PF3D7_1021100, Uncharacterized protein, Plasmodium falciparum

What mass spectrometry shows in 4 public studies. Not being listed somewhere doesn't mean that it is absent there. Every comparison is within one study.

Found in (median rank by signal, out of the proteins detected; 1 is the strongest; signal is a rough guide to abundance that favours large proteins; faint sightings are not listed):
  stage V gametocytes  rank 1300 of 2300 (1 study)
  asexual blood stage (Plasmodium falciparum with Homo sapiens)  rank 2200 of 5900 (1 study)
  cultured cells  rank 2200 of 3800 (2 studies, 2100 to 2300)
  gametocytes  rank 3000 of 4300 (1 study)